## Mouse small intestinal organoids after inducible Cdk8 deletion on a Cdk19-null background

Small intestinal organoids from Villin-CreERT2; Cdk8 flox/flox; Cdk19 knockout mice were treated with 4-hydroxytamoxifen to delete Cdk8 in the epithelium, removing both Mediator kinases, and compared with ethanol-treated organoids of the same genotype. CDK8 and CDK19 phosphorylate transcriptional regulators, including SWI/SNF chromatin remodelling subunits, and are needed for expression of ATOH1, the master regulator of secretory cell fate in the gut.

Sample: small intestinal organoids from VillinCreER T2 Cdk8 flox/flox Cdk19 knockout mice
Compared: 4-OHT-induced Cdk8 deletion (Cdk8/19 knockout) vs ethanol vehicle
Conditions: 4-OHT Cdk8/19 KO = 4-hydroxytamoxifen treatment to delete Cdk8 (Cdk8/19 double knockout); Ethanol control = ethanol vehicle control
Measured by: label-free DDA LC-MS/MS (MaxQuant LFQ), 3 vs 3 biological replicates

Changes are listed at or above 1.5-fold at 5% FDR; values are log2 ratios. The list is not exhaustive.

Of 2603 proteins tested, 153 were higher and 46 lower in “4-OHT Cdk8/19 KO” than in “Ethanol control”.

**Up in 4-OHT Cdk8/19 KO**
Gpx1 (Glutathione peroxidase 1) [P11352]: +1.6, 3/3 agree; Sult1d1 (Sulfotransferase 1 family member D1) [Q3UZZ6]: +1.5, 3/3 agree; S100g (Protein S100-G) [P97816]: +1.4, 3/3 agree; Gsn (Gelsolin) [P13020]: +1.4, 3/3 agree; Lipe (Hormone-sensitive lipase) [P54310]: +1.4, 3/3 agree; Cyp4b1 (Cytochrome P450 4B1) [Q64462]: +1.4, 3/3 agree; Serpinb1a (Leukocyte elastase inhibitor A) [Q9D154]: +1.3, 3/3 agree; Anpep (Aminopeptidase N) [P97449]: +1.3, 3/3 agree; Iap (Intestinal-type alkaline phosphatase) [P24822]: +1.3, 3/3 agree; Sult1c2 (Sulfotransferase 1C2) [Q9D939]: +1.3, 3/3 agree; Dpp4 (Dipeptidyl peptidase 4) [P28843]: +1.3, 3/3 agree; Krt20 (Keratin, type I cytoskeletal 20) [Q9D312]: +1.2, 3/3 agree; Cndp2 (Cytosolic non-specific dipeptidase) [Q9D1A2]: +1.2, 3/3 agree; Ace2 (Angiotensin-converting enzyme 2) [Q8R0I0]: +1.2, 3/3 agree; Cfb (Complement factor B) [P04186]: +1.2, 3/3 agree; Arsa (Arylsulfatase A) [P50428]: +1.2, 3/3 agree; Ces1e (Carboxylesterase 1E) [Q64176]: +1.2, 3/3 agree; Sult1b1 (Sulfotransferase 1B1) [Q9QWG7]: +1.1, 3/3 agree; Acot9/Acot10 (Acyl-coenzyme A thioesterase 9, mitochondrial) [Q9R0X4]: +1.1, 3/3 agree; Cib1 (Calcium and integrin-binding protein 1) [Q9Z0F4]: +1.1, 3/3 agree; Ddc (Aromatic-L-amino-acid decarboxylase) [O88533]: +1.1, 3/3 agree; Trim31 (E3 ubiquitin-protein ligase TRIM31) [Q8R0K2]: +1.1, 3/3 agree; Ca13 (Carbonic anhydrase 13) [Q9D6N1]: +1.1, 3/3 agree.
Reg3g (Regenerating islet-derived protein 3-gamma) [O09049]: +1.1, 3/3 agree; Scd1 (Acyl-CoA desaturase 1) [P13516]: +1.1, 3/3 agree; Dhrs11 (Dehydrogenase/reductase SDR family member 11) [Q3U0B3]: +1.1, 3/3 agree; Naaladl1 (Aminopeptidase NAALADL1) [Q7M758]: +1.1, 3/3 agree; Fabp2 (Fatty acid-binding protein, intestinal) [P55050]: +1.0, 3/3 agree; Dmbt1 (Scavenger receptor cysteine-rich domain-containing protein DMBT1) [Q60997]: +1.0, 3/3 agree; Rbp2 (Retinol-binding protein 2) [Q08652]: +1.0, 3/3 agree; Bcl2l15 (Bcl-2-like protein 15) [Q08ED0]: +1.0, 3/3 agree; Serpinb6 (Serpin B6) [Q60854]: +1.0, 3/3 agree; Lxn (Latexin) [P70202]: +1.0, 3/3 agree; Xpnpep2 (Xaa-Pro aminopeptidase 2) [B1AVD1]: +1.0, 3/3 agree; Asah2 (Neutral ceramidase) [Q9JHE3]: +1.0, 3/3 agree; Dpyd (Dihydropyrimidine dehydrogenase [NADP(+)]) [Q8CHR6]: +1.0, 3/3 agree; Clca4a (Calcium-activated chloride channel regulator 4A) [Q6Q473]: +1.0, 3/3 agree; Gpt (Alanine aminotransferase 1) [Q8QZR5]: +1.0, 3/3 agree; Bpnt1 (3'(2'),5'-bisphosphate nucleotidase 1) [Q9Z0S1]: +1.0, 3/3 agree; Tmem236 (Transmembrane protein 236) [A2ARJ3]: +1.0, 3/3 agree; Clic5 (Chloride intracellular channel protein 5) [Q8BXK9]: +1.0, 3/3 agree; Mt1 (Metallothionein-1) [P02802]: +1.0, 3/3 agree; Anxa3 (Annexin A3) [O35639]: +0.9, 3/3 agree; Cstb (Cystatin-B) [Q62426]: +0.9, 3/3 agree; Rgn (Regucalcin) [Q64374]: +0.9, 3/3 agree; Idh1 (Isocitrate dehydrogenase [NADP] cytoplasmic) [O88844]: +0.9, 3/3 agree.
S100a10 (Protein S100-A10) [P08207]: +0.9, 3/3 agree; Pbld2/Pbld1 (Phenazine biosynthesis-like domain-containing protein 2) [Q9CXN7]: +0.9, 3/3 agree; Gsta1 (Glutathione S-transferase A1) [P13745]: +0.9, 3/3 agree; Hectd3 (E3 ubiquitin-protein ligase HECTD3) [Q3U487]: +0.9, 3/3 agree; Stom (Stomatin) [P54116]: +0.9, 3/3 agree; Ces2e (Pyrethroid hydrolase Ces2e) [Q8BK48]: +0.9, 3/3 agree; Serpinb5 (Serpin B5) [P70124]: +0.9, 3/3 agree; Gramd2b (GRAM domain-containing protein 2B) [Q6PEM6]: +0.9, 3/3 agree; Ppl (Periplakin) [Q9R269]: +0.9, 3/3 agree; Arhgap18 (Rho GTPase-activating protein 18) [Q8K0Q5]: +0.9, 3/3 agree; Hsd17b11 (Estradiol 17-beta-dehydrogenase 11) [Q9EQ06]: +0.9, 3/3 agree; Nqo2 (Ribosyldihydronicotinamide dehydrogenase [quinone]) [Q9JI75]: +0.9, 3/3 agree; Nlrp6 (NACHT, LRR and PYD domains-containing protein 6) [Q91WS2]: +0.9, 3/3 agree; Psmb10 (Proteasome subunit beta type-10) [O35955]: +0.9, 3/3 agree; Lgals3 (Galectin-3) [P16110]: +0.8, 3/3 agree; Gsta4 (Glutathione S-transferase A4) [P24472]: +0.8, 3/3 agree; Ckmt1 (Creatine kinase U-type, mitochondrial) [P30275]: +0.8, 3/3 agree; Cmbl (Carboxymethylenebutenolidase homolog) [Q8R1G2]: +0.8, 3/3 agree; Aldh1l1 (Cytosolic 10-formyltetrahydrofolate dehydrogenase) [Q8R0Y6]: +0.8, 3/3 agree; Ilvbl (2-hydroxyacyl-CoA lyase 2) [Q8BU33]: +0.8, 3/3 agree; Sqor (Sulfide:quinone oxidoreductase, mitochondrial) [Q9R112]: +0.8, 3/3 agree; Pglyrp1 (Peptidoglycan recognition protein 1) [O88593]: +0.8, 3/3 agree; Tm7sf2 (Delta(14)-sterol reductase TM7SF2) [Q71KT5]: +0.8, 3/3 agree.
Mep1b (Meprin A subunit beta) [Q61847]: +0.8, 3/3 agree; Slc25a24 (Mitochondrial adenyl nucleotide antiporter SLC25A24) [Q8BMD8]: +0.8, 3/3 agree; Fmo4 (Dimethylaniline monooxygenase [N-oxide-forming] 4) [Q8VHG0]: +0.8, 3/3 agree; Dpp7 (Dipeptidyl peptidase 2) [Q9ET22]: +0.8, 3/3 agree; Enpep (Glutamyl aminopeptidase) [P16406]: +0.8, 3/3 agree; Ush1c (Harmonin) [Q9ES64]: +0.8, 3/3 agree; Ugt2a3 (UDP-glucuronosyltransferase 2A3) [Q8BWQ1]: +0.8, 3/3 agree; Myo1a (Unconventional myosin-Ia) [O88329]: +0.8, 3/3 agree; S100a6 (Protein S100-A6) [P14069]: +0.8, 3/3 agree; Cast (Calpastatin) [P51125]: +0.7, 3/3 agree; Ldlr (Low-density lipoprotein receptor) [P35951]: +0.7, 3/3 agree; Gimd1 (GTPase IMAP family member GIMD1) [E9PW74]: +0.7, 3/3 agree; Mt2 (Metallothionein-2) [P02798]: +0.7, 3/3 agree; Pls1 (Plastin-1) [Q3V0K9]: +0.7, 3/3 agree; Cda (Cytidine deaminase) [P56389]: +0.7, 3/3 agree; Srxn1 (Sulfiredoxin-1) [Q9D975]: +0.7, 3/3 agree; Akr1a1 (Aldo-keto reductase family 1 member A1) [Q9JII6]: +0.7, 3/3 agree; Abcg2 (Broad substrate specificity ATP-binding cassette transporter ABCG2) [Q7TMS5]: +0.7, 3/3 agree; Cyp3a13 (Cytochrome P450 3A13) [Q64464]: +0.7, 3/3 agree; Cyp2d26 (Cytochrome P450 2D26) [Q8CIM7]: +0.7, 3/3 agree; Kdsr (3-ketodihydrosphingosine reductase) [Q6GV12]: +0.7, 3/3 agree; Pcyt1a (Choline-phosphate cytidylyltransferase A) [P49586]: +0.7, 3/3 agree; Pigr (Polymeric immunoglobulin receptor) [O70570]: +0.7, 3/3 agree.
Akr1c13 (Aldo-keto reductase family 1 member C13) [Q8VC28]: +0.7, 3/3 agree; Slc3a1 (Amino acid transporter heavy chain SLC3A1) [Q91WV7]: +0.7, 3/3 agree; Heph (Hephaestin) [Q9Z0Z4]: +0.7, 3/3 agree; Nipsnap3b (Protein NipSnap homolog 3B) [Q9CQE1]: +0.7, 3/3 agree; Galm (Galactose mutarotase) [Q8K157]: +0.7, 3/3 agree; Txndc17 (Thioredoxin domain-containing protein 17) [Q9CQM5]: +0.7, 3/3 agree; Casp7 (Caspase-7) [P97864]: +0.7, 3/3 agree; Echdc1 (Ethylmalonyl-CoA decarboxylase) [Q9D9V3]: +0.7, 3/3 agree; Cdhr5 (Cadherin-related family member 5) [Q8VHF2]: +0.7, 3/3 agree; Pnp (Purine nucleoside phosphorylase) [P23492]: +0.7, 3/3 agree; Dstn (Destrin) [Q9R0P5]: +0.7, 3/3 agree; Eps8l3 (Epidermal growth factor receptor kinase substrate 8-like protein 3) [Q91WL0]: +0.7, 3/3 agree; Pnpla6 (Patatin-like phospholipase domain-containing protein 6) [Q3TRM4]: +0.7, 3/3 agree; Bak1 (Bcl-2 homologous antagonist/killer) [O08734]: +0.7, 3/3 agree; Gstt3 (Glutathione S-transferase theta-3) [Q99L20]: +0.7, 3/3 agree; Cth (Cystathionine gamma-lyase) [Q8VCN5]: +0.7, 3/3 agree; Muc13 (Mucin-13) [P19467]: +0.7, 3/3 agree; Dbi (Acyl-CoA-binding protein) [P31786]: +0.7, 3/3 agree; Pof1b (Protein POF1B) [Q8K4L4]: +0.7, 3/3 agree; Nherf1 (Na(+)/H(+) exchange regulatory cofactor NHE-RF1) [P70441]: +0.7, 3/3 agree; Dhrs1 (Dehydrogenase/reductase SDR family member 1) [Q99L04]: +0.7, 3/3 agree; Tut1 (Speckle targeted PIP5K1A-regulated poly(A) polymerase) [Q8R3F9]: +0.6, 3/3 agree; Prdx5 (Peroxiredoxin-5, mitochondrial) [P99029]: +0.6, 3/3 agree.
Adgrg7 (Adhesion G-protein coupled receptor G7) [Q8BM96]: +0.6, 3/3 agree; Nagk (N-acetyl-D-glucosamine kinase) [Q9QZ08]: +0.6, 3/3 agree; Capns1 (Calpain small subunit 1) [O88456]: +0.6, 3/3 agree; Glrx (Glutaredoxin-1) [Q9QUH0]: +0.6, 3/3 agree; Crip1 (Cysteine-rich protein 1) [P63254]: +0.6, 3/3 agree; Acadl (Long-chain specific acyl-CoA dehydrogenase, mitochondrial) [P51174]: +0.6, 3/3 agree; Acox3 (Peroxisomal acyl-coenzyme A oxidase 3) [Q9EPL9]: +0.6, 3/3 agree; Mical1 ([F-actin]-monooxygenase MICAL1) [Q8VDP3]: +0.6, 3/3 agree; Cox6a1 (Cytochrome c oxidase subunit 6A1, mitochondrial) [P43024]: +0.6, 3/3 agree; Fuom (Fucose mutarotase) [Q8R2K1]: +0.6, 3/3 agree; Sigirr (Single Ig IL-1-related receptor) [Q9JLZ8]: +0.6, 3/3 agree; Zzef1 (Zinc finger ZZ-type and EF-hand domain-containing protein 1) [Q5SSH7]: +0.6, 3/3 agree; Khk (Ketohexokinase) [P97328]: +0.6, 3/3 agree; Mvk (Mevalonate kinase) [Q9R008]: +0.6, 3/3 agree; Fbln1 (Fibulin-1) [Q08879]: +0.6, 3/3 agree; Acsl5 (Long-chain-fatty-acid--CoA ligase 5) [Q8JZR0]: +0.6, 3/3 agree; Vcl (Vinculin) [Q64727]: +0.6, 3/3 agree; Cdhr2 (Cadherin-related family member 2) [E9Q7P9]: +0.6, 3/3 agree; Anks4b (Ankyrin repeat and SAM domain-containing protein 4B) [Q8K3X6]: +0.6, 3/3 agree; Gdi1 (Rab GDP dissociation inhibitor alpha) [P50396]: +0.6, 3/3 agree; Pipox (Peroxisomal sarcosine oxidase) [Q9D826]: +0.6, 3/3 agree; Capn1 (Calpain-1 catalytic subunit) [O35350]: +0.6, 3/3 agree; Mdp1 (Magnesium-dependent phosphatase 1) [Q9D967]: +0.6, 3/3 agree.
Gsta3 (Glutathione S-transferase A3) [P30115]: +0.6, 3/3 agree; Slc44a4 (Choline transporter-like protein 4) [Q91VA1]: +0.6, 3/3 agree; Faah (Fatty-acid amide hydrolase 1) [O08914]: +0.6, 3/3 agree; Uap1 (UDP-N-acetylhexosamine pyrophosphorylase) [Q91YN5]: +0.6, 3/3 agree; Vil1 (Villin-1) [Q62468]: +0.6, 3/3 agree; Ugdh (UDP-glucose 6-dehydrogenase) [O70475]: +0.6, 3/3 agree; Naprt (Nicotinate phosphoribosyltransferase) [Q8CC86]: +0.6, 3/3 agree; Crot (Peroxisomal carnitine O-octanoyltransferase) [Q9DC50]: +0.6, 3/3 agree; Npc1l1 (NPC1-like intracellular cholesterol transporter 1) [Q6T3U4]: +0.6, 3/3 agree; Cryl1 (Lambda-crystallin homolog) [Q99KP3]: +0.6, 3/3 agree; Hexb (Beta-hexosaminidase subunit beta) [P20060]: +0.6, 3/3 agree; Tom1l2 (TOM1-like protein 2) [Q5SRX1]: +0.6, 3/3 agree; Gipc2 (PDZ domain-containing protein GIPC2) [Q9Z2H7]: +0.6, 3/3 agree; Gss (Glutathione synthetase) [P51855]: +0.6, 3/3 agree; Anxa5 (Annexin A5) [P48036]: +0.6, 3/3 agree.

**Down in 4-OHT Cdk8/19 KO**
Itln1 (Intelectin-1a) [O88310]: -1.6, 3/3 agree; Defa20 (Alpha-defensin 20) [Q45VN2]: -1.6, 3/3 agree; Arglu1 (Arginine and glutamate-rich protein 1) [Q3UL36]: -1.2, 2/2 agree; Cyp2c29 (Cytochrome P450 2C29) [Q64458]: -1.2, 3/3 agree; Defa21/Defa22 (Alpha-defensin 21) [Q8C1P2]: -1.1, 3/3 agree; Mptx1 (Mucosal pentraxin) [Q8R1M8]: -1.1, 3/3 agree; Olfm4 (Olfactomedin-4) [Q3UZZ4]: -1.1, 3/3 agree; Hopx (Homeodomain-only protein) [Q8R1H0]: -1.0, 2/2 agree; Q9D937 (Uncharacterized protein C11orf98 homolog): -0.9, 3/3 agree; Defa29 (Alpha-defensin 29) [P17533]: -0.9, 3/3 agree; Mmp7 (Matrilysin) [Q10738]: -0.9, 3/3 agree; Defa8/Defa7/Defa3/… (Alpha-defensin 8) [P50706]: -0.9, 3/3 agree; Slc1a4 (Neutral amino acid transporter A) [O35874]: -0.8, 3/3 agree; Lyz1 (Lysozyme C-1) [P17897]: -0.8, 3/3 agree; Guca2a (Guanylin) [P33680]: -0.8, 3/3 agree; Cad (Multifunctional protein CAD) [B2RQC6]: -0.8, 3/3 agree; Mki67 (Proliferation marker protein Ki-67) [E9PVX6]: -0.8, 3/3 agree; Engase (Cytosolic endo-beta-N-acetylglucosaminidase) [Q8BX80]: -0.7, 3/3 agree.
Slc1a5 (Neutral amino acid transporter B(0)) [P51912]: -0.7, 3/3 agree; Phgdh (D-3-phosphoglycerate dehydrogenase) [Q61753]: -0.7, 3/3 agree; Asns (Asparagine synthetase [glutamine-hydrolyzing]) [Q61024]: -0.7, 3/3 agree; Agmat (Guanidino acid hydrolase, mitochondrial) [A2AS89]: -0.7, 3/3 agree; G6pc1 (Glucose-6-phosphatase catalytic subunit 1) [P35576]: -0.7, 2/2 agree; Hmga1 (High mobility group protein HMG-I/HMG-Y) [P17095]: -0.7, 3/3 agree; Nup160 (Nuclear pore complex protein Nup160) [Q9Z0W3]: -0.7, 2/2 agree; Impdh2 (Inosine-5'-monophosphate dehydrogenase 2) [P24547]: -0.7, 3/3 agree; Exosc7 (Exosome complex exonuclease RRP42) [Q9D0M0]: -0.7, 3/3 agree; Ptma (Prothymosin alpha) [P26350]: -0.7, 3/3 agree; Utp3 (Something about silencing protein 10) [Q9JI13]: -0.7, 3/3 agree; Kif11 (Kinesin-like protein KIF11) [Q6P9P6]: -0.6, 3/3 agree; Defa17/Defa1 (Alpha-defensin 17) [Q64016]: -0.6, 3/3 agree; Nop2 (28S rRNA (cytosine-C(5))-methyltransferase) [Q922K7]: -0.6, 3/3 agree; Ifitm2 (Interferon-induced transmembrane protein 2) [Q99J93]: -0.6, 3/3 agree; Pus7 (Pseudouridylate synthase 7 homolog) [Q91VU7]: -0.6, 2/2 agree; Shmt2 (Serine hydroxymethyltransferase, mitochondrial) [Q9CZN7]: -0.6, 3/3 agree; Dnmt1 (DNA (cytosine-5)-methyltransferase 1) [P13864]: -0.6, 3/3 agree.
Ang4 (Angiogenin-4) [Q3TMQ6]: -0.6, 3/3 agree; Ints4 (Integrator complex subunit 4) [Q8CIM8]: -0.6, 3/3 agree; Igf2bp2 (Insulin-like growth factor 2 mRNA-binding protein 2) [Q5SF07]: -0.6, 2/2 agree; Tyms (Thymidylate synthase) [P07607]: -0.6, 3/3 agree; Tst (Thiosulfate sulfurtransferase) [P52196]: -0.6, 3/3 agree; Srsf10 (Serine/arginine-rich splicing factor 10) [Q9R0U0]: -0.6, 3/3 agree; Ipo4 (Importin-4) [Q8VI75]: -0.6, 3/3 agree; H1-0 (Histone H1.0) [P10922]: -0.6, 3/3 agree; Idh2 (Isocitrate dehydrogenase [NADP], mitochondrial) [P54071]: -0.6, 3/3 agree; Irf2bp1 (Interferon regulatory factor 2-binding protein 1) [Q8R3Y8]: -0.6, 3/3 agree.

Paneth and goblet cell products fall together: alpha-defensins, lysozyme C-1, intelectin-1a, mucosal pentraxin and Mmp7. The stem and proliferation markers Olfm4 and Ki-67 also fall. Absorptive enterocyte proteins rise, including intestinal alkaline phosphatase, aminopeptidase N, Dpp4, Fabp2 and keratin 20. Much of this change likely reflects a shift in cell-type composition within the organoids rather than regulation inside each cell.